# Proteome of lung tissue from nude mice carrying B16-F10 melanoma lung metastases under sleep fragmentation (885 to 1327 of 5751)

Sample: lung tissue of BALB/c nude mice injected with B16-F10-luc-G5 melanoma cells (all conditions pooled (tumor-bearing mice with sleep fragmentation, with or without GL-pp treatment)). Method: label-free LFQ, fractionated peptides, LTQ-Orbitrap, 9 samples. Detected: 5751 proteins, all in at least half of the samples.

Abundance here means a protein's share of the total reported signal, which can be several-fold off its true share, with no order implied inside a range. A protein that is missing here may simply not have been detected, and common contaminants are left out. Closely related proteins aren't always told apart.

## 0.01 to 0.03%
Abce1; Abhd14b; Abi1; Abracl; Acaca; Acadm; Acads; Acadsb; Acot9/Acot10; Acp1; Acsl4; Actl6a; Adam10; Add3; Adsl; Adss2; Agfg1; Ahcyl1; Ahsa1.
Aimp1; Ak2; Akr1c14; Alas1; Aldh18a1; Aldh1a7; Aldh1l1; Aldh3a1; Aldh3b1; Aldh9a1; Anp32e; Ap1b1; Ap1g1; Ap1m1; Ap2m1; Ap2s1; Ap3d1; Api5; Apmap.
Apod; App; Aqp1; Arf4; Arf6; Arfgap1; Arfip1; Arhgdib; Arhgef2; Arl8b; Arpc1a; Arpc5; Arrb1; Asl; Asns; Atad3a; Atl3; Atp2a3; Atp6v0a1.
Atp6v1c1; Atp6v1e1; B2m; B3glct; Bag3; Bax; Bin1; Birc6; Blmh; Blvra; Bola1; Bphl; Bzw1; C1qbp; C5; Capns1; Cbr3; Ccdc47; Cd44.
Cd93; Cdc37; Cdc42ep1; Cdk2; Cdv3; Cfl2; Chmp4b; Clic3; Clint1; Clpp; Cnot1; Cobll1; Col6a1; Comt; Copg2; Cops2; Cops4; Cops6; Coro7.
Cox5b; Cox6a1; Cpne1; Crmp1; Csde1; Cse1l; Csnk2a1; Ctps1; Ctsc; Ctsz; Cul1; Cwc22; Cyb5b; Cyrib; Dad1; Dazap1; Ddah1; Ddx6; Dek.
Des; Dhrs1; Dhrs11; Dlg1; Dnaja1; Dnajb11; Dnajc13; Dnm2; Dnpep; Dpp3; Dpysl4; Dst; Dync1li2; Ech1; Edc4; Eea1; Efhd2; Eif1; Eif2s2.
Eif3d; Eif3f; Eif4a2; Eif4e; Eif4g2; Eif4h; Eif6; Elob; Eml2; Eno3; Enpep; Epb41; Epn2; Eps15l1; Erc1; Erlin2; Ero1a; Etf1; F11r.
F13a1; Fabp3; FAM120A; Farsb; Fbl; Fbn1; Fhod1; Fis1; Fkbp2; Flii; Fscn1; Fxr1; Fyco1; Gaa; Gbp1; Gbp7; Gcc2; Gfm1; Git1.
Glrx3; Glul; Gnaq; Gnas; Gps1; Gpx4; Grb2; Gsk3b; Gspt1/Gspt2; Gstk1; Gtf2i; Gucy1a1; Gucy1b1; H1-5; H3c1; H6pd; Hdac1; Hdgf; Hexb.
Hgs; Hibadh; Hibch; Hmgb3; Hnrnpa0; Hnrnpll; Hnrnpr; Hopx; Hrg; Hsd17b12; Hspa1a/Hspa1b; Iars2; Icam1; Ide; Ifi47; Ifit1; Ifitm3; Igf2r; Inhca.
Ipo7; Ipo9; Irgm1; Isg15; Itgb2; Itih2; Ivd; Jpt2; Khdrbs1; Klc1; Ktn1; Lamc1; Lars1; Letm1; Lmnb2; Lrrfip1; Lypla1; Lypla2; Lyz1.
Manf; Mars1; Mat2a; Mccc1; Mccc2; Mcm5; Mcm6; Metap2; Mgat5; Mpp1; Mtco2; Mtdh; Mvp; Myo18a; Myo1d; Myo6; Myo7a; Myzap; Nae1.
Naglu; Nap1l1; Nasp; Nckap1; Ndufa10; Ndufa4; Ndufb10; Ndufs1; Ndufs2; Ndufs4; Ndufv1; Ndufv2; Niban1; Nid1; Nop56; Nsun2; Nt5c; Nudt21; Nudt5.
Nup205; Nup93; Nup98; Ola1; Oplah; Otub1; Ig lambda-1 chain C region (P01843); Pak2; Pald1; Pccb; Pgm5; Pgrmc2; Plaa; Plcb3; Plek; Podxl; Ppa1; Ppat; Ppil1.
Ppm1g; Ppp2r5a; Ppp5c; Ppp6r3; Prdx3; Prdx4; Prelp; Prkar1a; Prkar2a; Psmb3; Psmb5; Psmb6; Psmd14; Psmd7; Ptgis; Ptgs1; Ptpa; Ptpn6; Puf60.
Pycr2; Pygm; Ester hydrolase C11orf54 homolog (Q91V76); Qdpr; Qsox1; Rab18; Rab1b; Rab8a; Rai14; Rala; Ralb; Raly; Ranbp2; Rangap1; Rbbp7; Rbm14; Rigi; Rpl14; Rpl19.
Rpl26; Rpl28; Rpl31; Rpl35; Rps10; Rps7; Samm50; Scamp1; Scamp3; Scfd1; Scly; Scn7a; Scpep1; Sec23a; Sec23b; Septin4; Serpina3n; Serpina6; Serpinb1a.
Serpinc1; Serping1; Sf3a3; Sf3b2; Sf3b3; Sftpc; Sfxn1; Sfxn3; Sh3bgrl3; Sh3gl1; Slc3a2; Smc1a; Snca; Snrnp70; Snrpa; Sntb2; Snx3; Snx5; Sod2.
Sorbs1; Sord; Sparc; Sptlc2; Sqstm1; Src; Srpra; Ssb; Stat3; Stom; Stt3a; Stx7; Stxbp2; Sugt1; Sumf1; Syne1; Tap2; Tapbp; Tbcb.
Tfrc; Tgfb1i1; Tgtp1; Thbd; Thbs1; Thop1; Timm50; Timm9; Tln2; Tmcc2; Tmed7; Tmed9; Tmem43; Tns2; Tns3; Tpm1; Tpm2; Tuba1a/Tuba3a; Twf2.
Txndc5; U2af2; Uap1l1; Uba2; Uba7; Ubap2l; Ube2k; Ube2l3; Ube2m; Ube2n; Ubqln1; Uchl5; Upf1; Uqcr10; Usp9x; Vamp3; Vdac3; Vwf; Wnk1.
Ywhah.

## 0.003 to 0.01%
Anpep; Apoc3; Idh3g; Lima1; Lims2; Maoa; Mydgf; Naxe; Ndrg1; Nudcd1; Ostf1; Pcyox1; Psmb10; Psmb8; Ptpn12; Ptpn23; Ramp2; Rbm25; Rcn2; Sftpd; Srsf1; Tmem33; Tuba4a; Uchl1.